== Protein content of wild-type Sinorhizobium meliloti 2011 cells in GSM medium at pH 7.0 (1 to 446 of 3124) ==

Wild-type cells of the alfalfa symbiont Sinorhizobium meliloti strain 2011 were grown in defined GSM medium at neutral pH to mid-exponential phase. They were then kept for two more hours without added metal and harvested for whole-cell proteomics. These cells serve as the unstressed reference for copper and zinc exposures in a study of the ActJK two-component system.

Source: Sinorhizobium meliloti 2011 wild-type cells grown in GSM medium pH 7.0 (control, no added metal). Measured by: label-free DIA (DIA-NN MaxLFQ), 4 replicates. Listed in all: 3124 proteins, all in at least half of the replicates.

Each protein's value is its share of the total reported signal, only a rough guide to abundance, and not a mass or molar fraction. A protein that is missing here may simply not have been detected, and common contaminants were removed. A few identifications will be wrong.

gene name	protein	amount (%)	detected in
groEL4	Chaperonin GroEL 4	2.2	4/4
tufA	Elongation factor Tu	1.9	4/4
atpD	ATP synthase subunit beta	1.9	4/4
tal	Probable transaldolase	1.7	4/4
SMc03891	Amino acid-binding periplasmic ABC transporter	1.6	4/4
metQ	Probable D-methionine-binding lipoprotein MetQ	1.5	4/4
hupB	DNA-binding protein HRm	1.4	4/4
rhbA	Diaminobutyrate--2-oxoglutarate aminotransferase	1.4	4/4
gap	Glyceraldehyde-3-phosphate dehydrogenase	1.3	4/4
atpA	ATP synthase subunit alpha	1.2	4/4
cspA4	Cold shock protein	1.2	4/4
serC	phosphoserine transaminase	1.1	4/4
serA	D-3-phosphoglycerate dehydrogenase	1	4/4
cysK1	cysteine synthase	0.91	4/4
cysN	Sulfate adenylyltransferase subunit 1	0.81	4/4
SMc00402	Hypothetical signal peptide protein	0.8	4/4
bhuR	Hemin-binding membrane protein	0.77	4/4
tig	Trigger factor	0.72	4/4
SM_b20964	Alkyl hydroperoxide reductase C	0.64	4/4
rplL	Large ribosomal subunit protein bL12	0.63	4/4
ndk	Nucleoside diphosphate kinase	0.59	4/4
SMc02111	Phasin domain-containing protein	0.59	4/4
trxA	Thioredoxin	0.58	4/4
rhbF	Rhizobactin siderophore biosynthesis protein RhbF	0.57	4/4
rplJ	Large ribosomal subunit protein uL10	0.56	4/4
fbpA	Fe3+ ABC transporter	0.56	4/4
groES1/groES4	Co-chaperonin GroES 1	0.56	4/4
metK	methionine adenosyltransferase	0.56	4/4
SMc01514	Tat pathway signal sequence domain protein	0.53	4/4
SMc02344	Glycine-betaine and choline ABC transporter, periplasmic solute-binding component	0.52	4/4
atpC	ATP synthase epsilon chain	0.52	4/4
aapJ	Probable general L-amino acid-binding periplasmic ABC transporter	0.51	4/4
tolC	Outer membrane secretion protein	0.5	4/4
frr	Ribosome-recycling factor	0.5	4/4
pal	Peptidoglycan-associated lipoprotein	0.49	4/4
frcB	Fructose ABC-type transport system, periplasmic component	0.48	4/4
rhbC	Rhizobactin siderophore biosynthesis protein RhbC	0.47	4/4
sucD	Succinate--CoA ligase	0.47	4/4
rpsQ	Small ribosomal subunit protein uS17	0.45	4/4
cspA3	Cold shock transcription regulator	0.43	4/4
SM_b21133	ABC transporter, periplasmic solute-binding protein	0.43	4/4
SMc04018	Probable 5'-nucleotidase (Signal peptide) protein	0.42	4/4
ppiB	Peptidyl-prolyl cis-trans isomerase	0.42	4/4
thtR	Exported sulfurtransferase, Rhodanese protein	0.39	4/4
rplK	Large ribosomal subunit protein uL11	0.38	4/4
SMc01449	DUF2853 family protein	0.37	4/4
omp	Outer membrane protein assembly factor BamA	0.37	4/4
cspA2	Probable cold shock transcription regulator	0.37	4/4
sucC	Succinate--CoA ligase [ADP-forming] subunit beta	0.36	4/4
tsf	Elongation factor Ts	0.36	4/4
livK	Leucine-specific binding protein	0.36	4/4
gltA	Citrate synthase	0.35	4/4
R01635	NAD(P)H dehydrogenase (quinone) 1	0.35	4/4
rhtA	Rhizobactin receptor	0.34	4/4
rplO	Large ribosomal subunit protein uL15	0.34	4/4
rplE	Large ribosomal subunit protein uL5	0.33	4/4
SMc00925	YkuD domain-containing protein	0.31	4/4
ssb	Single-stranded DNA-binding protein	0.31	4/4
pdhA	Pyruvate dehydrogenase E1 component subunit alpha	0.31	4/4
SMc02884	Probable membrane lipoprotein	0.31	4/4
acpP	Acyl carrier protein AcpP	0.3	4/4
rpsG	Small ribosomal subunit protein uS7	0.29	4/4
aglE	Alpha-glucosides-binding periplasmic protein AglE	0.28	4/4
cysK2	Probable cysteine synthase A (O-acetylserine sulfhydrylase A) protein	0.28	4/4
SM_b21144	Choline uptake ABC transporter periplasmic solute-binding protein	0.27	4/4
icd	Isocitrate dehydrogenase	0.27	4/4
rpsE	Small ribosomal subunit protein uS5	0.26	4/4
dppA1	Amino acid or peptide ABC transporter, periplasmic solute-binding component	0.26	4/4
fpr	ferredoxin--NADP(+) reductase	0.26	4/4
SMc02564	Peptidoglycan-binding protein LysM	0.26	4/4
rplW	Large ribosomal subunit protein uL23	0.26	4/4
rpoB	DNA-directed RNA polymerase subunit beta	0.25	4/4
sucB	Dihydrolipoyllysine-residue succinyltransferase component of 2-oxoglutarate dehydrogenase complex	0.25	4/4
rpsJ	Small ribosomal subunit protein uS10	0.25	4/4
clpP3	ATP-dependent Clp protease proteolytic subunit 3	0.24	4/4
cysD	Sulfate adenylyltransferase subunit 2	0.24	4/4
rpsH	Small ribosomal subunit protein uS8	0.24	4/4
rplT	Large ribosomal subunit protein bL20	0.24	4/4
SMc02868	Multidrug efflux system	0.23	4/4
clpP2	ATP-dependent Clp protease proteolytic subunit 2	0.23	4/4
SMa0392	ABC transporter, periplasmic solute-binding protein	0.22	4/4
rpsD	Small ribosomal subunit protein uS4	0.22	4/4
ileS	Isoleucine--tRNA ligase	0.22	4/4
fabB	Probable 3-oxoacyl-acyl-carrier-protein synthase I	0.21	4/4
SMc01200	Hypothetical transmembrane protein	0.21	4/4
fbcF	Ubiquinol-cytochrome c reductase iron-sulfur subunit	0.2	4/4
SMc01518	ABM domain-containing protein	0.2	4/4
rpsN	Small ribosomal subunit protein uS14	0.2	4/4
azu2	Pseudoazurin	0.2	4/4
hmuT	Hemin binding periplasmic transmembrane protein	0.2	4/4
ilvC	Ketol-acid reductoisomerase (NADP(+))	0.2	4/4
rhbB	L-2,4-diaminobutyrate decarboxylase	0.2	4/4
rplX	Large ribosomal subunit protein uL24	0.19	4/4
rpmA	Large ribosomal subunit protein bL27	0.19	4/4
purA	Adenylosuccinate synthetase	0.18	4/4
SM_b20605	ABC transporter, periplasmic solute-binding protein	0.18	4/4
rpsB	Small ribosomal subunit protein uS2	0.17	4/4
etfB1	Electron transfer flavoprotein beta-subunit beta-ETF flavoprotein small subunit	0.17	4/4
rpoC	DNA-directed RNA polymerase subunit beta'	0.17	4/4
dnaK	Chaperone protein DnaK	0.17	4/4
omp19	Outer membrane lipoprotein omp19 homolog	0.17	4/4
rpsP	Small ribosomal subunit protein bS16	0.17	4/4
gnd	6-phosphogluconate dehydrogenase, decarboxylating	0.17	4/4
glyA1	Serine hydroxymethyltransferase 1	0.17	4/4
SM_b21196	ABC transporter, periplasmic solute-binding protein	0.17	4/4
sodB	Superoxide dismutase [Mn]	0.16	4/4
SM_b20262	Aldehyde dehydrogenase (NADP+)	0.16	4/4
pdhB	Pyruvate dehydrogenase E1 component subunit beta	0.16	4/4
cbrA	histidine kinase	0.16	4/4
rhbE	Rhizobactin siderophore biosynthesis protein RhbE	0.16	4/4
rpsA	Small ribosomal subunit protein bS1	0.16	4/4
guaA	GMP synthase [glutamine-hydrolyzing]	0.16	4/4
phaA	Acetyl-CoA acetyltransferase	0.16	4/4
glnA	Glutamine synthetase	0.16	4/4
ctpA	Carboxy-terminal processing protease signal peptide protein	0.16	4/4
rplQ	Large ribosomal subunit protein bL17	0.16	4/4
exoN2	UTP--glucose-1-phosphate uridylyltransferase	0.16	4/4
aatA	Aspartate/prephenate aminotransferase	0.16	4/4
rhbD	Rhizobactin siderophore biosynthesis protein RhbD	0.16	4/4
SMc00040	Organic hydroperoxide resistance protein	0.15	4/4
purB	Adenylosuccinate lyase	0.15	4/4
mexE2	Multidrug efflux system transmembrane protein	0.15	4/4
SM_b20263	ABC transporter periplasmic amino acid-binding protein	0.15	4/4
hutU	Urocanate hydratase	0.15	4/4
mdh	Malate dehydrogenase	0.15	4/4
dksA	RNA polymerase-binding transcription factor DksA	0.15	4/4
rne	Ribonuclease E	0.15	4/4
hss	Probable homospermidine synthase	0.15	4/4
rplC	Large ribosomal subunit protein uL3	0.15	4/4
rplR	Large ribosomal subunit protein uL18	0.15	4/4
infB	Translation initiation factor IF-2	0.15	4/4
rpoA	DNA-directed RNA polymerase subunit alpha	0.15	4/4
trpA	Tryptophan synthase alpha chain	0.15	4/4
ppiA	Peptidyl-prolyl cis-trans isomerase	0.15	4/4
glnK	Nitrogen regulatory protein P-II	0.14	4/4
eno	Enolase	0.14	4/4
R00231	Nucleoid-associated protein R00231	0.14	4/4
SMc03830	ABC transporter permease	0.14	4/4
SMc02350	Thioredoxin domain-containing protein	0.14	4/4
rpmE	Large ribosomal subunit protein bL31	0.13	4/4
fusA	Elongation factor G	0.13	4/4
SMc02873	Probable ABC transporter	0.13	4/4
SM_b20258	Transcriptional regulator protein	0.13	4/4
recA	Protein RecA	0.13	4/4
nusA	Transcription termination/antitermination protein NusA	0.13	4/4
alaS	Alanine--tRNA ligase	0.13	4/4
SM_b21432	Iron uptake ABC transporter periplasmic solute-binding protein	0.13	4/4
asd	Aspartate-semialdehyde dehydrogenase	0.13	4/4
SMc01833	ABM domain-containing protein	0.13	4/4
SMa1765	DUF937 domain-containing protein	0.13	4/4
minD	Septum site-determining protein MinD	0.13	4/4
rplB	Large ribosomal subunit protein uL2	0.13	4/4
rplF	Large ribosomal subunit protein uL6	0.13	4/4
hmuS	Hemin transport protein	0.13	4/4
syrB2	Probable transcriptional regulator syrB2	0.13	4/4
rpsK	Small ribosomal subunit protein uS11	0.13	4/4
SM_b20292	Hypothetical immunogenic protein	0.12	4/4
rplA	Large ribosomal subunit protein uL1	0.12	4/4
argD	Acetylornithine aminotransferase	0.12	4/4
SMc04165	Oxidoreductase	0.12	4/4
cysA2	Sulfate/thiosulfate import ATP-binding protein CysA 2	0.12	4/4
efp	Elongation factor P	0.12	4/4
rpmD	Large ribosomal subunit protein uL30	0.12	4/4
secA	Protein translocase subunit SecA	0.12	4/4
secD2	Multifunctional fusion protein	0.12	4/4
qor	Probable quinone oxidoreductase	0.12	4/4
SMc00777	Phasin domain-containing protein	0.12	4/4
pnp	Polyribonucleotide nucleotidyltransferase	0.11	4/4
purS	Phosphoribosylformylglycinamidine synthase subunit PurS	0.11	4/4
SMc00950	Invasion associated locus B family protein	0.11	4/4
hpaG	Bifunctional enzyme 2-hydroxyhepta-2,4-diene-1,7-dioatesomerase 5-carboxymethyl-2-oxo-hex-3-ene-1,7-dioatedecarboxylase protein	0.11	4/4
ahcY	Adenosylhomocysteinase	0.11	4/4
SMc00078	Methionine ABC transporter, periplasmic solute-binding protein	0.11	4/4
SM_b20902	ABC transporter, periplasmic solute-binding protein	0.11	4/4
SM_b20614	DUF945 domain-containing protein	0.11	4/4
exbB	Biopolymer transport protein ExbB	0.11	4/4
rplS	Large ribosomal subunit protein bL19	0.11	4/4
acpXL	Acyl carrier protein AcpXL	0.11	4/4
tolB	Tol-Pal system protein TolB	0.11	4/4
glnB	Nitrogen regulatory protein P-II	0.11	4/4
parB	Probable chromosome partitioning protein ParB	0.11	4/4
rplP	Large ribosomal subunit protein uL16	0.11	4/4
SMc02451	Parvulin-like PPIase	0.11	4/4
fumC	Fumarate hydratase class II	0.11	4/4
SMc00496	DUF1476 domain-containing protein	0.11	4/4
ppa	Inorganic pyrophosphatase	0.11	4/4
ettA	Energy-dependent translational throttle protein EttA	0.11	4/4
SM_b20284	ABC transporter periplasmic spermidineputrescine-binding protein	0.1	4/4
cbbA2	Fructose-1,6-bisphosphate aldolase	0.1	4/4
SM_b20651	Acyl carrier protein	0.1	4/4
SMc00140	Amino-acid binding periplasmic protein	0.1	4/4
accC	Biotin carboxylase	0.1	4/4
rplD	Large ribosomal subunit protein uL4	0.1	4/4
SMc00885	Hypothetical transmembrane signal peptide protein	0.1	4/4
rpsO	Small ribosomal subunit protein uS15	0.1	4/4
rpsI	Small ribosomal subunit protein uS9	0.099	4/4
SMc00581	Molecular chaperone SurA	0.099	4/4
gatA	Glutamyl-tRNA(Gln) amidotransferase subunit A	0.098	4/4
rpsF	Small ribosomal subunit protein bS6	0.098	4/4
pykA	Pyruvate kinase	0.098	4/4
SMc00100	Helicase HerA-like C-terminal domain-containing protein	0.098	4/4
rkpK	UDP-glucose 6-dehydrogenase	0.098	4/4
rplY	Large ribosomal subunit protein bL25	0.097	4/4
argB	Acetylglutamate kinase	0.097	4/4
atpF2	ATP synthase subunit b 2	0.097	4/4
rplI	Large ribosomal subunit protein bL9	0.096	4/4
ctaC	Cytochrome c oxidase subunit 2	0.095	4/4
SMc03839	Hypothetical transmembrane protein	0.094	4/4
SMc02544	Cytokinin riboside 5'-monophosphate phosphoribohydrolase	0.094	4/4
purM	Phosphoribosylformylglycinamidine cyclo-ligase	0.094	4/4
infA	Translation initiation factor IF-1	0.093	4/4
SMc00023	Thioredoxin domain-containing protein	0.093	4/4
fhuA2	Ferrichrome-iron receptor protein	0.092	4/4
SMc02378	Probable glycine betaine ABC transporter, periplasmic substrate-binding component	0.092	4/4
SM_b20806	Glycosyltransferase	0.092	4/4
SMc01966	Spermidine/putrescine-binding periplasmic ABC transporter	0.091	4/4
lptD	LPS-assembly protein LptD	0.091	4/4
SMc02058	Sec translocon accessory complex subunit YajC	0.091	4/4
adk	Adenylate kinase	0.09	4/4
modA	Molybdate-binding periplasmic ABC transporter	0.089	4/4
glmS/nodM	Glutamine--fructose-6-phosphate aminotransferase [isomerizing]	0.089	4/4
choX	Choline ABC transporter, periplasmic solute-binding component	0.089	4/4
leuA	2-isopropylmalate synthase	0.088	4/4
atpG	ATP synthase gamma chain	0.088	4/4
orf24	2-deoxyglucose-6-phosphatase	0.088	4/4
pdhC	Dihydrolipoyllysine-residue acetyltransferase component of pyruvate dehydrogenase complex	0.087	4/4
lpdA1	Dihydrolipoyl dehydrogenase	0.087	4/4
frcA	Fructose ABC-type transport system, ATPase component	0.086	4/4
thiE2	Probable thiamine-phosphate pyrophosphorylase	0.086	4/4
guaB	Inosine-5'-monophosphate dehydrogenase	0.086	4/4
dnaN	Beta sliding clamp	0.086	4/4
SMc04273	3-oxoacyl-acyl-carrier-protein synthase	0.085	4/4
cspA7	CspA7 cold shock protein	0.085	4/4
SMc00354	Probable porin	0.085	4/4
glgP	Alpha-1,4 glucan phosphorylase	0.084	4/4
rpsC	Small ribosomal subunit protein uS3	0.084	4/4
SMc00153	DUF2059 domain-containing protein	0.083	4/4
SMc01556	SIMPL domain-containing protein	0.083	4/4
ilvI	Acetolactate synthase	0.083	4/4
pstS	Phosphate binding periplasmic protein	0.082	4/4
leuB	3-isopropylmalate dehydrogenase	0.081	4/4
SMc00382	Probable aminopeptidase	0.081	4/4
greA	Transcription elongation factor GreA	0.08	4/4
bamD	Outer membrane protein assembly factor BamD	0.078	4/4
hpf	Ribosome hibernation promotion factor	0.077	4/4
SMc00791	RidA family protein	0.076	4/4
SMc00607	Hypothetical signal peptide protein	0.076	4/4
gpmA	2,3-bisphosphoglycerate-dependent phosphoglycerate mutase	0.074	4/4
sucA	2-oxoglutarate dehydrogenase E1 component	0.074	4/4
mttB	Methyltransferase	0.074	4/4
thiB	Thiamine-binding periplasmic protein	0.073	4/4
chpT	ChpT histidine phosphotransferase	0.073	4/4
atpH	ATP synthase subunit delta	0.073	4/4
accA	Acetyl-coenzyme A carboxylase carboxyl transferase subunit alpha	0.073	4/4
htpG	Chaperone protein HtpG	0.073	4/4
SMc04324	Lipoprotein	0.073	4/4
fabI1	Enoyl-[acyl-carrier-protein] reductase [NADH] 1	0.072	4/4
pgi	Glucose-6-phosphate isomerase	0.071	4/4
SMc01650	Esterase/lipase	0.07	4/4
polA	DNA polymerase I	0.07	4/4
fbaB	Fructose-bisphosphate aldolase	0.07	4/4
rkpU	Capsule polysaccharide exporter	0.069	4/4
rpsL	Small ribosomal subunit protein uS12	0.069	4/4
SMc02803	LPS-assembly lipoprotein	0.069	4/4
SMc03200	Amino acid deaminase	0.069	4/4
SMc00020	Lipoprotein	0.068	4/4
SMc00853	Hypothetical transmembrane protein	0.068	4/4
SMc00190	Hypothetical transmembrane protein	0.068	4/4
SMc02235	Transcription regulator AsnC/Lrp ligand binding domain-containing protein	0.068	4/4
SMc02103	Endoribonuclease L-PSP/chorismate mutase-like domain-containing protein	0.068	4/4
SMc00041	Hypothetical transmembrane protein	0.067	4/4
sseA	3-mercaptopyruvate sulfurtransferase	0.066	4/4
yidC	Membrane protein insertase YidC	0.066	4/4
SMc01659	ABC transporter, periplasmic component	0.066	4/4
SMc01372	DUF3572 family protein	0.066	4/4
SMc03864	Amino acid-binding periplasmic (Signal peptide) ABC transporter	0.065	4/4
SMc04094	DUF1013 domain-containing protein	0.065	4/4
dgoA	Probable 2-dehydro-3-deoxy-6-phosphogalactonate aldolase	0.065	4/4
pfp	Pyrophosphate--fructose 6-phosphate 1-phosphotransferase	0.065	4/4
rho	Transcription termination factor Rho	0.064	4/4
SMc00935	Transcriptional activator HlyU	0.064	4/4
gyrB	DNA gyrase subunit B	0.064	4/4
serS	Serine--tRNA ligase	0.064	4/4
tkt2	Transketolase	0.064	4/4
rpsR	Small ribosomal subunit protein bS18	0.063	4/4
SMc00133	Oxidoreductase	0.063	4/4
SMc01769	Murein L,D-transpeptidase	0.063	4/4
pmbA	Hypothetical PmbA protein	0.063	4/4
mltG	Endolytic murein transglycosylase	0.062	4/4
eda2	2-dehydro-3-deoxy-phosphogluconate aldolase	0.062	4/4
gatC	Glutamyl-tRNA(Gln) amidotransferase subunit C	0.062	3/4
gltB	Probable glutamate synthase NADPH large chain	0.062	4/4
SMc01809	O-acetylhomoserine sulfhydrylase	0.062	4/4
accD	Acetyl-coenzyme A carboxylase carboxyl transferase subunit beta	0.062	4/4
SM_b20570	ABC transporter, periplasmic solute-binding protein	0.061	4/4
SMc04085	glutamate dehydrogenase	0.061	4/4
aroC	Chorismate synthase	0.061	4/4
gshB	Glutathione synthetase	0.061	4/4
nusG	Transcription termination/antitermination protein NusG	0.06	4/4
thrS	Threonine--tRNA ligase	0.06	4/4
R00823	Putative sugar lactone lactonase	0.06	4/4
rpmF	Large ribosomal subunit protein bL32	0.059	4/4
SM_b20811	Uncharacterized protein	0.059	4/4
etfA1	Electron transfer flavoprotein alpha-subunit alpha-ETF flavoprotein	0.059	4/4
pgk	Phosphoglycerate kinase	0.059	4/4
SMc01052	CMP/dCMP-type deaminase domain-containing protein	0.059	4/4
thuA	ThuA trehalose catabolism protein	0.059	4/4
SMc02251	Aminotransferase	0.058	4/4
SMc00907	Hypothetical transmembrane protein	0.058	4/4
hflC	Protein HflC	0.058	4/4
prs	Ribose-phosphate pyrophosphokinase	0.058	4/4
SMc01943	D-isomer specific 2-hydroxyacid dehydrogenase family protein	0.057	4/4
lpdA2	Dihydrolipoyl dehydrogenase	0.057	4/4
SMc01781	Hypothetical transmembrane protein	0.057	4/4
SMc04385	aldehyde dehydrogenase (NAD(+))	0.057	4/4
kdsA	2-dehydro-3-deoxyphosphooctonate aldolase	0.057	4/4
pyc	Pyruvate carboxylase	0.055	4/4
SMc02434	DUF4167 domain-containing protein	0.054	4/4
hisX	Histidine ABC transporter, periplasmic solute-binding protein	0.054	4/4
atpF1	ATP synthase subunit b 1	0.054	4/4
acnA	Aconitate hydratase	0.054	4/4
pgm	Probable phosphoglucomutase (Glucose phosphomutase)	0.054	4/4
rpmI	Large ribosomal subunit protein bL35	0.053	4/4
syrB	Transcriptional regulator SyrB	0.053	4/4
aspS	Aspartate--tRNA(Asp/Asn) ligase	0.053	4/4
gatB	Aspartyl/glutamyl-tRNA(Asn/Gln) amidotransferase subunit B	0.053	4/4
clpX	ATP-dependent Clp protease ATP-binding subunit ClpX	0.053	4/4
fabF	3-oxoacyl-[acyl-carrier-protein] synthase 2	0.052	4/4
pepF	Oligoendopeptidase F	0.052	4/4
SMc00410	Probable NADH-ubiquinone oxidoreductase	0.052	4/4
degP1	Probable periplasmic serine endoprotease DegP-like	0.052	4/4
SMc00375	Probable oxidoreductase	0.052	4/4
pyrE	Orotate phosphoribosyltransferase	0.051	4/4
rpsM	Small ribosomal subunit protein uS13	0.051	4/4
gyrA	DNA gyrase subunit A	0.05	4/4
SMc00451	Probable processing protease	0.05	4/4
fabF2	Probable 3-oxoacyl-ACP synthase II	0.05	4/4
phoH	Phosphate starvation-inducible protein PhoH, predicted ATPase	0.05	4/4
SMc02735	Uncharacterized protein	0.05	4/4
rpoD	RNA polymerase sigma factor RpoD	0.05	4/4
obg	GTPase Obg	0.05	4/4
dapA	4-hydroxy-tetrahydrodipicolinate synthase	0.049	4/4
R02793	UPF0335 protein R02793	0.049	4/4
argS	Arginine--tRNA ligase	0.049	4/4
argG	Argininosuccinate synthase	0.049	4/4
upp	Uracil phosphoribosyltransferase	0.049	4/4
hflK	Protein HflK	0.049	4/4
fabG	3-oxoacyl-[acyl-carrier-protein] reductase	0.049	4/4
gpt	Xanthine-guanine phosphoribosyltransferase	0.049	4/4
SM_b21134	Amino acid aldolase or racemase	0.048	4/4
purH	Bifunctional purine biosynthesis protein PurH	0.048	4/4
trpS	Tryptophan--tRNA ligase	0.048	4/4
SMc04311	ABC transporter, substrate binding protein	0.048	4/4
SMa0471	Type II toxin-antitoxin system RelB/DinJ family antitoxin	0.048	4/4
rplM	Large ribosomal subunit protein uL13	0.048	4/4
SMc01273	S-formylglutathione hydrolase	0.048	4/4
ggt	Glutathione hydrolase proenzyme	0.048	4/4
dhs	Phospho-2-dehydro-3-deoxyheptonate aldolase	0.048	4/4
potF	Putrescine-binding periplasmic protein	0.048	4/4
gcvH	Glycine cleavage system H protein	0.047	4/4
ppiD	Parvulin-like PPIase	0.047	4/4
pepA	Probable cytosol aminopeptidase	0.047	4/4
metZ	O-succinylhomoserine sulfhydrylase	0.047	4/4
xseB	Exodeoxyribonuclease 7 small subunit	0.046	4/4
SMc00824	DUF937 domain-containing protein	0.046	4/4
dkgB	2,5-diketo-D-gluconic acid reductase B	0.046	4/4
SMc02396	Porin	0.046	4/4
SMa0252	TRAP-type periplasmic solute-binding protein	0.046	4/4
SMc02407	NYN domain-containing protein	0.046	4/4
gltX	Glutamate--tRNA ligase	0.046	4/4
groEL5	Chaperonin GroEL 5	0.046	4/4
gabT	4-aminobutyrate aminotransferase protein	0.046	4/4
SMc00332	TIGR02300 family protein	0.046	4/4
carB	Carbamoyl phosphate synthase large chain	0.045	4/4
ald	Alanine dehydrogenase	0.045	4/4
rpmC	Large ribosomal subunit protein uL29	0.045	4/4
SM_b20815	AsmA domain-containing protein	0.045	4/4
SMc02485	Signal peptide protein	0.045	4/4
gabD1	Probable succinate-semialdehyde dehydrogenase	0.045	4/4
azu1	Pseudoazurin	0.045	4/4
rnd2	Probable ribonuclease D	0.045	4/4
exbD	Biopolymer transport protein ExbD	0.045	4/4
SMc04049	Sulfite oxidase	0.045	4/4
SMc02703	ATPase	0.044	4/4
aatC	Putative aminotransferase AatC	0.044	4/4
lpxD	UDP-3-O-acylglucosamine N-acyltransferase	0.044	4/4
bdhA	D-beta-hydroxybutyrate dehydrogenase	0.044	4/4
aslA1	Arylsulfatase protein	0.044	4/4
SMc01504	Receiver domain	0.044	4/4
SMc00176	Mce/MlaD domain-containing protein	0.044	4/4
aapP	Probable general L-amino acid transport ATP-binding ABC transporter	0.044	4/4
trpD	Anthranilate phosphoribosyltransferase	0.044	4/4
SMc01731	AMP nucleosidase	0.044	4/4
sufD	FeS assembly protein	0.044	4/4
mocA	Oxidoreductase	0.044	4/4
gcvP	Glycine dehydrogenase (decarboxylating)	0.043	4/4
purL	Phosphoribosylformylglycinamidine synthase subunit PurL	0.043	4/4
glcB	Malate synthase G	0.043	4/4
hisS	Histidine--tRNA ligase	0.043	4/4
puuC	Gamma-glutamyl-gamma-aminobutyraldehyde dehydrogenase	0.043	4/4
SMc03877	ATP-dependent RNA helicase	0.043	4/4
SMc00242	Hypothetical signal peptide protein	0.042	4/4
SM_b21377	ABC transporter, periplasmic solute-binding protein	0.042	4/4
SMc02846	Sugar kinase	0.042	4/4
SMc02083	Protein-L-isoaspartate O-methyltransferase	0.042	4/4
R02753	Probable transcriptional regulatory protein R02753	0.042	4/4
SMc03234	Hypothetical transmembrane protein	0.042	4/4
SMc02059	Uncharacterized protein	0.042	4/4
rsmC	Probable ribosomal RNA small subunit methyltransferase C	0.042	4/4
SM_b21304	NG,NG-dimethylarginine dimethylaminohydrolase (Dimethylargininase) protein	0.042	4/4
SMc01956	VOC domain-containing protein	0.042	4/4
flgL	Flagellin	0.041	4/4
SMc00136	Dehydrogenase	0.041	4/4
SMc05008	Hypothetical signal peptide protein	0.041	4/4
gloA	Probable lactoylglutathione lyase methylglyoxalase	0.041	4/4
SMc00374	Oxidoreductase transmembrane protein	0.041	4/4
rpsT	Small ribosomal subunit protein bS20	0.041	4/4
minC	Probable septum site-determining protein MinC	0.04	4/4
SMc00531	ABC transporter ATP-binding protein	0.04	4/4
gcvT	aminomethyltransferase	0.04	4/4
argJ	Arginine biosynthesis bifunctional protein ArgJ	0.04	4/4
SMc02442	Hydrolase	0.04	4/4
agpA	Periplasmic alpha-galactoside-binding protein	0.04	4/4
SMc00276	Metallo-beta-lactamase domain-containing protein	0.04	4/4
SMc03100	Glycine zipper domain-containing protein	0.04	4/4
flaA	Flagellin A	0.039	4/4
SMa2245	Helicase ATP-binding domain-containing protein	0.039	4/4
hipO1	Hippurate hydrolase	0.039	4/4
R00383	Uncharacterized protein R00383	0.039	4/4
nadE2	Glutamine-dependent NAD(+) synthetase	0.039	4/4
SMc04202	Hypothetical transmembrane protein	0.039	4/4
aroQ	3-dehydroquinate dehydratase	0.039	4/4
SMc01760	Hypothetical transmembrane protein	0.039	4/4
lspL	Probable UDP-glucuronate 4-epimerase	0.039	4/4
pyrG	CTP synthase	0.039	4/4
tme	NADP-dependent malic enzyme	0.039	4/4
SMc00700	Probable Aerobic cobaltochelatase CobS subunit	0.039	4/4
SMc00591	Signal peptide protein	0.038	4/4
degP3	Probable periplasmic serine endoprotease DegP-like	0.038	4/4
SM_b21117	Transcriptional regulator protein	0.038	4/4
SM_b21431	Fe/B12 periplasmic-binding domain-containing protein	0.038	4/4
psuG	Pseudouridine-5'-phosphate glycosidase	0.038	4/4
rbsK	Ribokinase	0.038	4/4
lysC	Aspartokinase	0.038	4/4
ppdK	Pyruvate, phosphate dikinase	0.038	4/4
lon	Lon protease	0.038	4/4

Chaperonin GroEL, elongation factor Tu, ATP synthase subunits and a glycolytic enzyme lead the list, as expected for growing bacteria. Periplasmic solute-binding proteins of ABC transporters are also prominent. The rhizobactin siderophore biosynthesis enzymes RhbA, RhbC and RhbF rank high, which suggests the siderophore system is active in this medium.